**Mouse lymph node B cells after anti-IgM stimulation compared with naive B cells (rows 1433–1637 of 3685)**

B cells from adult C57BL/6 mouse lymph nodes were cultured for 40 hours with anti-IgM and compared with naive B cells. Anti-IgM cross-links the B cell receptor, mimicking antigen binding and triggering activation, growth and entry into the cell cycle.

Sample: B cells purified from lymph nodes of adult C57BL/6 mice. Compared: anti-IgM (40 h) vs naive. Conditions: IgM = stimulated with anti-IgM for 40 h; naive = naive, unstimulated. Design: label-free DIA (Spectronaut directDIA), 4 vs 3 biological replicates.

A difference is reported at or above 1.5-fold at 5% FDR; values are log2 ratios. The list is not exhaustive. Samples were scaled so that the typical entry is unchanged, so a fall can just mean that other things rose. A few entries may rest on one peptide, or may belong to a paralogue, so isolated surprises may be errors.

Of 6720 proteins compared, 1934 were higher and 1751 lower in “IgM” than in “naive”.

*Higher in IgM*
  Tti1 (TELO2-interacting protein 1 homolog) [Q91V83] — +1.6, 4/4 agree
  Htatip2 (Protein HTATIP2) [Q9Z2G9] — +1.6, 4/4 agree
  Eif5b (Eukaryotic translation initiation factor 5B) [Q05D44] — +1.6, 4/4 agree
  Aars2 (Alanine--tRNA ligase, mitochondrial) [Q14CH7] — +1.6, 4/4 agree
  Mrpl33 (Large ribosomal subunit protein bL33m) [Q9CQP0] — +1.6, 4/4 agree
  Pabpc4 (Q6Polyadenylate-binding protein) [Q6PHQ9] — +1.6, 4/4 agree
  Naa25 (N-alpha-acetyltransferase 25, NatB auxiliary subunit) [Q8BWZ3] — +1.6, 4/4 agree
  Dcakd (Dephospho-CoA kinase domain-containing protein) [Q8BHC4] — +1.6, 4/4 agree
  Ybx1 (Y-box-binding protein 1) [P62960] — +1.6, 4/4 agree
  Naa50 (N-alpha-acetyltransferase 50) [Q6PGB6] — +1.6, 4/4 agree
  Slamf7 (SLAM family member 7) [Q8BHK6] — +1.6, 4/4 agree
  Gtpbp10 (GTP-binding protein 10) [Q8K013] — +1.6, 4/4 agree
  D17h6s53e (Uncharacterized protein C6orf47 homolog) [Q9Z1R4] — +1.6, 4/4 agree
  Eif4h (Eukaryotic translation initiation factor 4H) [Q9WUK2] — +1.6, 4/4 agree
  Evi2a (Protein EVI2A) [P20934] — +1.6, 4/4 agree
  Ptma (Prothymosin alpha) [P26350] — +1.6, 4/4 agree
  Dtymk (Thymidylate kinase) [P97930] — +1.6, 4/4 agree
  Map1lc3b (Microtubule-associated protein 1 light chain 3 beta) [Q9CQV6] — +1.6, 4/4 agree
  Foxj3 (Forkhead box protein J3) [Q8BUR3] — +1.6, 4/4 agree
  Ralb (Ras-related protein Ral-B) [Q9JIW9] — +1.5, 4/4 agree
  Abcc1 (Multidrug resistance-associated protein 1) [O35379] — +1.5, 4/4 agree
  Polr1a (DNA-directed RNA polymerase I subunit RPA1) [O35134] — +1.5, 4/4 agree
  Mtmr4 (Phosphatidylinositol-3,5-bisphosphate 3-phosphatase MTMR4) [Q91XS1] — +1.5, 4/4 agree
  Stambp (STAM-binding protein) [Q9CQ26] — +1.5, 4/4 agree
  Mrps35 (Small ribosomal subunit protein mS35) [Q8BJZ4] — +1.5, 4/4 agree
  Srpra (Signal recognition particle receptor subunit alpha) [Q9DBG7] — +1.5, 4/4 agree
  Sdhaf4 (Succinate dehydrogenase assembly factor 4, mitochondrial) [Q8BTE0] — +1.5, 4/4 agree
  Eif3f (Eukaryotic translation initiation factor 3 subunit F) [Q9DCH4] — +1.5, 4/4 agree
  Prdx4 (Peroxiredoxin-4) [O08807] — +1.5, 4/4 agree
  Utp20 (Small subunit processome component 20 homolog) [Q5XG71] — +1.5, 4/4 agree
  Dnajc1 (DnaJ homolog subfamily C member 1) [Q61712] — +1.5, 4/4 agree
  Psmb6 (Proteasome subunit beta type-6) [Q60692] — +1.5, 4/4 agree
  Ddx20 (Probable ATP-dependent RNA helicase DDX20) [Q9JJY4] — +1.5, 4/4 agree
  G3bp2 (Ras GTPase-activating protein-binding protein 2) [P97379] — +1.5, 4/4 agree
  Nmt1 (Glycylpeptide N-tetradecanoyltransferase 1) [O70310] — +1.5, 4/4 agree
  Spn (Leukosialin) [P15702] — +1.5, 4/4 agree
  Eif3g (Eukaryotic translation initiation factor 3 subunit G) [Q9Z1D1] — +1.5, 4/4 agree
  Zdhhc13 (Palmitoyltransferase ZDHHC13) [Q9CWU2] — +1.5, 4/4 agree
  Tmem41b (Transmembrane protein 41B) [Q8K1A5] — +1.5, 4/4 agree
  Scd2 (Stearoyl-CoA desaturase 2) [P13011] — +1.5, 4/4 agree
  Orc2 (Origin recognition complex subunit 2) [Q60862] — +1.5, 4/4 agree
  Arl3 (ADP-ribosylation factor-like protein 3) [Q9WUL7] — +1.5, 4/4 agree
  Mrpl40 (Large ribosomal subunit protein mL40) [Q9Z2Q5] — +1.5, 4/4 agree
  Timm13 (Mitochondrial import inner membrane translocase subunit Tim13) [P62075] — +1.5, 4/4 agree
  Rrp15 (RRP15-like protein) [Q9CYX7] — +1.5, 4/4 agree
  Grwd1 (Glutamate-rich WD repeat-containing protein 1) [Q810D6] — +1.5, 4/4 agree
  Ankmy2 (Ankyrin repeat and MYND domain-containing protein 2) [Q3TPE9] — +1.5, 4/4 agree
  Rpl13 (Large ribosomal subunit protein eL13) [P47963] — +1.5, 4/4 agree
  Sco2 (Protein SCO2 homolog, mitochondrial) [Q8VCL2] — +1.5, 4/4 agree
  Aars1 (Alanine--tRNA ligase, cytoplasmic) [Q8BGQ7] — +1.5, 4/4 agree
  Faap100 (Fanconi anemia core complex-associated protein 100) [A2ACJ2] — +1.5, 4/4 agree
  Rpl26 (Large ribosomal subunit protein uL24) [P61255] — +1.5, 4/4 agree
  Hsd17b7 (3-keto-steroid reductase/17-beta-hydroxysteroid dehydrogenase 7) [O88736] — +1.5, 4/4 agree
  Ogfod1 (Prolyl 3-hydroxylase OGFOD1) [Q3U0K8] — +1.5, 4/4 agree
  Kdelr2 (ER lumen protein-retaining receptor 2) [Q9CQM2] — +1.5, 4/4 agree
  Rpl31 (Large ribosomal subunit protein eL31) [P62900] — +1.5, 4/4 agree
  Birc6 (Dual E2 ubiquitin-conjugating enzyme/E3 ubiquitin-protein ligase BIRC6) [O88738] — +1.5, 4/4 agree
  Nsa2 (Ribosome biogenesis protein NSA2 homolog) [Q9CR47] — +1.5, 4/4 agree
  Mtatp6 (ATP synthase F(0) complex subunit a) [P00848] — +1.5, 4/4 agree
  Strap (Serine-threonine kinase receptor-associated protein) [Q9Z1Z2] — +1.5, 4/4 agree
  Rnaseh2b (Ribonuclease H2 subunit B) [Q80ZV0] — +1.5, 4/4 agree
  Nudt9 (ADP-ribose pyrophosphatase, mitochondrial) [Q8BVU5] — +1.5, 4/4 agree
  Ranbp1 (Ran-specific GTPase-activating protein) [P34022] — +1.5, 4/4 agree
  Tuba1b (Tubulin alpha-1B chain) [P05213] — +1.5, 4/4 agree
  Nfatc1 (Nuclear factor of activated T-cells, cytoplasmic 1) [O88942] — +1.5, 4/4 agree
  Abcd3 (ATP-binding cassette sub-family D member 3) [P55096] — +1.5, 4/4 agree
  Dhx33 (ATP-dependent RNA helicase DHX33) [Q80VY9] — +1.5, 4/4 agree
  Cdk2 (Cyclin-dependent kinase 2) [P97377] — +1.5, 4/4 agree
  Zw10 (Centromere/kinetochore protein zw10 homolog) [O54692] — +1.5, 4/4 agree
  Yaf2 (YY1-associated factor 2) [Q99LW6] — +1.5, 4/4 agree
  Srfbp1 (Serum response factor-binding protein 1) [Q9CZ91] — +1.5, 4/4 agree
  Mrps24 (Small ribosomal subunit protein uS3m) [Q9CQV5] — +1.5, 4/4 agree
  Stim2 (Stromal interaction molecule 2) [P83093] — +1.5, 4/4 agree
  Cd36 (Platelet glycoprotein 4) [Q08857] — +1.5, 4/4 agree
  Taf12 (Transcription initiation factor TFIID subunit 12) [Q8VE65] — +1.5, 4/4 agree
  Polr2l (DNA-directed RNA polymerases I, II, and III subunit RPABC5) [P62876] — +1.5, 3/3 agree
  Rps3 (Small ribosomal subunit protein uS3) [P62908] — +1.5, 4/4 agree
  Dnase2 (Deoxyribonuclease-2-alpha) [P56542] — +1.5, 4/4 agree
  Eef1a2 (Elongation factor 1-alpha 2) [P62631] — +1.5, 4/4 agree
  Gart (Trifunctional purine biosynthetic protein adenosine-3) [Q64737] — +1.5, 4/4 agree
  Tcf3 (Transcription factor E2-alpha) [P15806] — +1.5, 4/4 agree
  Eif3i (Eukaryotic translation initiation factor 3 subunit I) [Q9QZD9] — +1.5, 4/4 agree
  Trmt10a (tRNA methyltransferase 10 homolog A) [Q8C1Z8] — +1.5, 4/4 agree
  Npc2 (NPC intracellular cholesterol transporter 2) [Q9Z0J0] — +1.5, 4/4 agree
  Eif4e (Eukaryotic translation initiation factor 4E) [P63073] — +1.5, 4/4 agree
  Mthfd1 (C-1-tetrahydrofolate synthase, cytoplasmic) [Q922D8] — +1.5, 4/4 agree
  Mterf4 (Transcription termination factor 4, mitochondrial) [Q8BVN4] — +1.5, 4/4 agree
  Eef1a1 (Elongation factor 1-alpha 1) [P10126] — +1.5, 4/4 agree
  Naca (Nascent polypeptide-associated complex subunit alpha, muscle-specific form) [P70670] — +1.5, 4/4 agree
  Rps26 (Small ribosomal subunit protein eS26) [P62855] — +1.5, 4/4 agree
  Wdr90 (WD repeat-containing protein 90) [Q6ZPG2] — +1.5, 4/4 agree
  Aurkaip1 (Small ribosomal subunit protein mS38) [Q9DCJ7] — +1.5, 4/4 agree
  Aamp (J3Angio-associated migratory protein) [J3QN89] — +1.5, 4/4 agree
  Eef1akmt1 (EEF1A lysine methyltransferase 1) [Q9CY45] — +1.5, 4/4 agree
  Nudcd2 (NudC domain-containing protein 2) [Q9CQ48] — +1.5, 4/4 agree
  Lsm1 (U6 snRNA-associated Sm-like protein LSm1) [Q8VC85] — +1.5, 4/4 agree
  Pelo (Protein pelota homolog) [Q80X73] — +1.5, 4/4 agree
  Tpt1 (Translationally-controlled tumor protein) [P63028] — +1.5, 4/4 agree
  Eif2s2 (Eukaryotic translation initiation factor 2 subunit 2) [Q99L45] — +1.5, 4/4 agree
  Pdk3 ([Pyruvate dehydrogenase (acetyl-transferring)] kinase isozyme 3, mitochondrial) [Q922H2] — +1.5, 4/4 agree
  Adss2 (Adenylosuccinate synthetase isozyme 2) [P46664] — +1.5, 4/4 agree
  Eef2 (Elongation factor 2) [P58252] — +1.5, 4/4 agree

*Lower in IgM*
  Cisd3 (CDGSH iron-sulfur domain-containing protein 3, mitochondrial) [B1AR13] — -1.6, 4/4 agree
  Mtnd5 (NADH-ubiquinone oxidoreductase chain 5) [P03921] — -1.6, 4/4 agree
  Tbc1d9b (TBC1 domain family member 9B) [Q5SVR0] — -1.6, 4/4 agree
  Unc119 (Protein unc-119 homolog A) [Q9Z2R6] — -1.6, 4/4 agree
  Tmx4 (Thioredoxin-related transmembrane protein 4) [Q8C0L0] — -1.6, 4/4 agree
  Esyt2 (Extended synaptotagmin-2) [Q3TZZ7] — -1.6, 4/4 agree
  Gimap5 (GTPase IMAP family member 5) [Q8BWF2] — -1.6, 4/4 agree
  Gbp3 (Guanylate-binding protein 3) [Q61107] — -1.6, 4/4 agree
  Cnpy4 (Protein canopy homolog 4) [Q8BQ47] — -1.6, 4/4 agree
  Hmga1 (High mobility group protein HMG-I/HMG-Y) [P17095] — -1.6, 4/4 agree
  Emsy (BRCA2-interacting transcriptional repressor EMSY) [Q8BMB0] — -1.6, 4/4 agree
  Crem (cAMP-responsive element modulator) [P27699] — -1.6, 4/4 agree
  Ahsg (Alpha-2-HS-glycoprotein) [P29699] — -1.6, 4/4 agree
  Gvin1 (Interferon-induced very large GTPase 1) [Q80SU7] — -1.6, 4/4 agree
  Gga2 (ADP-ribosylation factor-binding protein GGA2) [Q6P5E6] — -1.6, 4/4 agree
  Pbx2 (Pre-B-cell leukemia transcription factor 2) [O35984] — -1.6, 4/4 agree
  Nars2 (Asparaginyl-tRNA synthetase) [Q8BGV0] — -1.6, 4/4 agree
  Sh3bp2 (SH3 domain-binding protein 2) [Q06649] — -1.6, 3/3 agree
  Gga1 (ADP-ribosylation factor-binding protein GGA1) [Q8R0H9] — -1.6, 4/4 agree
  Bles03 (UPF0696 protein C11orf68 homolog) [Q8VD62] — -1.6, 4/4 agree
  Fam133b (Protein FAM133B) [Q9CVI2] — -1.6, 4/4 agree
  Fli1 (Friend leukemia integration 1 transcription factor) [P26323] — -1.6, 4/4 agree
  Srd5a3 (Polyprenal reductase) [Q9WUP4] — -1.6, 4/4 agree
  Plec (Plectin) [Q9QXS1] — -1.6, 4/4 agree
  Hmces (Abasic site processing protein HMCES) [Q8R1M0] — -1.6, 4/4 agree
  Sh2d3c (SH2 domain-containing protein 3C) [Q9QZS8] — -1.6, 4/4 agree
  Usp12 (Ubiquitin carboxyl-terminal hydrolase 12) [Q9D9M2] — -1.6, 4/4 agree
  Coq8a (Atypical kinase COQ8A, mitochondrial) [Q60936] — -1.6, 4/4 agree
  Nfyc (Nuclear transcription factor Y subunit gamma) [P70353] — -1.6, 4/4 agree
  Lgals9 (Galectin-9) [O08573] — -1.6, 4/4 agree
  Selenot (Thioredoxin reductase-like selenoprotein T) [P62342] — -1.6, 4/4 agree
  Serpinc1 (Antithrombin-III) [P32261] — -1.6, 4/4 agree
  Fbxo22 (F-box only protein 22) [Q78JE5] — -1.6, 4/4 agree
  Selenoo (Protein adenylyltransferase SelO, mitochondrial) [Q9DBC0] — -1.6, 4/4 agree
  Rhoh (Rho-related GTP-binding protein RhoH) [Q9D3G9] — -1.6, 4/4 agree
  Sgpp1 (Sphingosine-1-phosphate phosphatase 1) [Q9JI99] — -1.6, 4/4 agree
  Rere (Arginine-glutamic acid dipeptide repeats protein) [Q80TZ9] — -1.6, 2/2 agree
  Wrap73 (WD repeat-containing protein WRAP73) [Q9JM98] — -1.6, 3/3 agree
  Sting1 (Stimulator of interferon genes protein) [Q3TBT3] — -1.6, 4/4 agree
  Irf9 (Interferon regulatory factor 9) [Q61179] — -1.6, 4/4 agree
  Snrnp35 (U11/U12 small nuclear ribonucleoprotein 35 kDa protein) [Q9D384] — -1.6, 3/3 agree
  Tbc1d10c (Carabin) [Q8C9V1] — -1.6, 4/4 agree
  Cd47 (Leukocyte surface antigen CD47) [Q61735] — -1.6, 4/4 agree
  RtcA (RNA 3'-terminal phosphate cyclase) [Q9D7H3] — -1.6, 4/4 agree
  Tprkb (EKC/KEOPS complex subunit Tprkb) [Q8QZZ7] — -1.6, 4/4 agree
  Slc43a2 (Large neutral amino acids transporter small subunit 4) [Q8CGA3] — -1.6, 3/3 agree
  Ankrd44 (Serine/threonine-protein phosphatase 6 regulatory ankyrin repeat subunit B) [B2RXR6] — -1.6, 4/4 agree
  Uba7 (Ubiquitin-like modifier-activating enzyme 7) [Q9DBK7] — -1.6, 4/4 agree
  Gbp6 (Guanylate-binding protein 6) [A0A0G2JDV3] — -1.6, 4/4 agree
  Gripap1 (GRIP1-associated protein 1) [Q8VD04] — -1.6, 4/4 agree
  Zc3h3 (Zinc finger CCCH domain-containing protein 3) [Q8CHP0] — -1.6, 2/2 agree
  Anxa6 (Annexin A6) [P14824] — -1.6, 4/4 agree
  Dmac2l (ATP synthase subunit s, mitochondrial) [Q9CRA7] — -1.6, 4/4 agree
  Taldo1 (Transaldolase) [Q93092] — -1.6, 4/4 agree
  Plekha1 (Pleckstrin homology domain-containing family A member 1) [Q8BUL6] — -1.5, 4/4 agree
  Akap8l (A-kinase anchor protein 8-like) [Q9R0L7] — -1.5, 4/4 agree
  Map4k4 (Mitogen-activated protein kinase kinase kinase kinase 4) [P97820] — -1.5, 4/4 agree
  Fmnl1 (Formin-like protein 1) [Q9JL26] — -1.5, 4/4 agree
  Ears2 (Nondiscriminating glutamyl-tRNA synthetase EARS2, mitochondrial) [Q9CXJ1] — -1.5, 4/4 agree
  Ttpal (Alpha-tocopherol transfer protein-like) [Q9D3D0] — -1.5, 4/4 agree
  Picalm (Phosphatidylinositol-binding clathrin assembly protein) [Q7M6Y3] — -1.5, 4/4 agree
  Iba57 (Iron-sulfur cluster assembly factor IBA57, mitochondrial) [Q8CAK1] — -1.5, 4/4 agree
  Dnttip1 (Deoxynucleotidyltransferase terminal-interacting protein 1) [Q99LB0] — -1.5, 4/4 agree
  Osbpl7 (A2Oxysterol-binding protein) [A2A716] — -1.5, 4/4 agree
  Mtfr1l (Mitochondrial fission regulator 1-like) [Q9CWE0] — -1.5, 4/4 agree
  Kctd12 (BTB/POZ domain-containing protein KCTD12) [Q6WVG3] — -1.5, 4/4 agree
  Pign (GPI ethanolamine phosphate transferase 1) [Q9R1S3] — -1.5, 4/4 agree
  Hmgn1 (Non-histone chromosomal protein HMG-14) [P18608] — -1.5, 4/4 agree
  Hba (Hemoglobin subunit alpha) [P01942] — -1.5, 4/4 agree
  Rrad (GTP-binding protein RAD) [O88667] — -1.5, 3/3 agree
  Q80X32 (UPF0461 protein C5orf24 homolog) — -1.5, 4/4 agree
  Usf1 (Upstream stimulatory factor 1) [Q61069] — -1.5, 4/4 agree
  Ap5m1 (AP-5 complex subunit mu-1) [Q8BJ63] — -1.5, 4/4 agree
  Selenoh (Selenoprotein H) [Q3UQA7] — -1.5, 4/4 agree
  Rgs19 (Regulator of G-protein signaling 19) [Q9CX84] — -1.5, 4/4 agree
  Mindy1 (Ubiquitin carboxyl-terminal hydrolase MINDY-1) [Q76LS9] — -1.5, 4/4 agree
  Cbx6 (Chromobox protein homolog 6) [Q9DBY5] — -1.5, 3/3 agree
  Csad (Cysteine sulfinic acid decarboxylase) [Q9DBE0] — -1.5, 4/4 agree
  Aida (Axin interactor, dorsalization-associated protein) [Q8C4Q6] — -1.5, 4/4 agree
  Epc1 (Enhancer of polycomb homolog 1) [Q8C9X6] — -1.5, 4/4 agree
  Pxdc1 (PX domain-containing protein 1) [Q8JZU6] — -1.5, 3/3 agree
  A2m (Alpha-2-macroglobulin-P) [Q6GQT1] — -1.5, 4/4 agree
  Nmnat3 (Nicotinamide/nicotinic acid mononucleotide adenylyltransferase 3) [Q99JR6] — -1.5, 2/2 agree
  Wdr24 (GATOR2 complex protein WDR24) [Q8CFJ9] — -1.5, 4/4 agree
  Rin3 (Ras and Rab interactor 3) [P59729] — -1.5, 4/4 agree
  Tfam (Transcription factor A, mitochondrial) [P40630] — -1.5, 4/4 agree
  Map2k5 (Dual specificity mitogen-activated protein kinase kinase 5) [Q9WVS7] — -1.5, 4/4 agree
  Map2k6 (Dual specificity mitogen-activated protein kinase kinase 6) [P70236] — -1.5, 4/4 agree
  Tktl2 (Transketolase-like protein 2) [Q9D4D4] — -1.5, 3/3 agree
  Camkk2 (Calcium/calmodulin-dependent protein kinase kinase 2) [Q8C078] — -1.5, 4/4 agree
  Fam104a (A2A6Family with sequence similarity 104, member A) [A2A6P4] — -1.5, 4/4 agree
  Elof1 (Transcription elongation factor 1 homolog) [P60003] — -1.5, 4/4 agree
  Plgrkt (Plasminogen receptor (KT)) [Q9D3P8] — -1.5, 4/4 agree
  Mettl14 (N(6)-adenosine-methyltransferase non-catalytic subunit METTL14) [Q3UIK4] — -1.5, 4/4 agree
  H6pd (GDH/6PGL endoplasmic bifunctional protein) [Q8CFX1] — -1.5, 4/4 agree
  Stx16 (Syntaxin-16) [Q8BVI5] — -1.5, 4/4 agree
  Cotl1 (Coactosin-like protein) [Q9CQI6] — -1.5, 4/4 agree
  Znf740 (Zinc finger protein 740) [Q6NZQ6] — -1.5, 4/4 agree
  Ca2 (Carbonic anhydrase 2) [P00920] — -1.5, 4/4 agree
  Tmem201 (Transmembrane protein 201) [A2A8U2] — -1.5, 4/4 agree
  Slc25a12 (Electrogenic aspartate/glutamate antiporter SLC25A12, mitochondrial) [Q8BH59] — -1.5, 4/4 agree
  Phc3 (Polyhomeotic-like protein 3) [Q8CHP6] — -1.5, 2/2 agree
  Upf3a (Q3UPF3 regulator of nonsense transcripts homolog A (Yeast)) [Q3ULJ3] — -1.5, 3/3 agree